Drosophila melanogaster Gp210 – Nuclear pore membrane glycoprotein 210

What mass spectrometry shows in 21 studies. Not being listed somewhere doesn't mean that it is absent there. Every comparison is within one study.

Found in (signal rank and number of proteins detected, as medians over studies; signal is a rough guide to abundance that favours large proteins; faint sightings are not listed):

  S2R+ cells [no. 280 of 4200 (1 study)]
  trachea [no. 300 of 700 (1 study)]
  head [no. 890 of 4600 (4 studies, 340 to 1800)]
  prepupa [no. 1400 of 6900 (1 study)]
  midgut [no. 840 of 1900 (2 studies, 670 to 1000)]
  embryo [no. 860 of 1600 (1 study)]
  male accessory gland [no. 960 of 1500 (1 study)]
  larva [no. 2000 of 5100 (2 studies, 1900 to 2000)]
  testis [no. 2200 of 5700 (1 study)]
  flight muscle [no. 1400 of 2200 (1 study)]
  whole body [no. 2200 of 4900 (2 studies, 1700 to 2600)]

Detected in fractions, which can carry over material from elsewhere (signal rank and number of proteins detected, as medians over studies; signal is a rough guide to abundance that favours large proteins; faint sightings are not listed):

  embryo, nuclear matrix [no. 2 of 1300 (1 study)]
  Kc167 cells, nucleus [no. 62 of 3600 (1 study)]
  S2 cells, lipid droplets [no. 170 of 4100 (1 study)]
  L2-4 cells, chromatin [no. 160 of 3400 (1 study)]
  L2-4 cells, final pellet [no. 170 of 3300 (1 study)]
  embryo, nucleus [no. 240 of 3600 (1 study)]
  L2-4 cells, soluble nuclear extract [no. 250 of 3800 (1 study)]
  L2-4 cells, membranes [no. 890 of 3900 (1 study)]

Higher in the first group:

  Drosophila S2R+ cells | Virilizer knockdown vs lacZ control knockdown | 2.1-fold (n=4)

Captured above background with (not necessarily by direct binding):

  NeutrAvidin pull-downs of biotinylated proteins from fat body of Drosophila melanogaster larvae 6 h after wing imaginal disc ablation | Golgi Mgat2-TurboID vs cytosolic V5-TurboID labeling | 130-fold (n=3)
  NeutrAvidin pull-downs of biotinylated proteins from fat body of Drosophila melanogaster larvae 6 h after wing imaginal disc ablation | ER BirA*G3-ER vs cytosolic V5-TurboID labeling | 140-fold (n=3)
  NeutrAvidin pull-downs of biotinylated proteins from fat body of Drosophila melanogaster larvae 6 h after wing imaginal disc ablation | Golgi Mgat2-TurboID vs lacZ without TurboID | 130-fold (n=3)
  NeutrAvidin pull-downs of biotinylated proteins from fat body of Drosophila melanogaster larvae 0 h after wing imaginal disc ablation | Golgi Mgat2-TurboID vs cytosolic V5-TurboID labeling | 230-fold (n=3); this study has 4 more such comparisons
  immunoprecipitates from synaptosome preparations of adult Drosophila melanogaster heads | anti-BRP immunoprecipitation vs IgG control | 12-fold (n=4)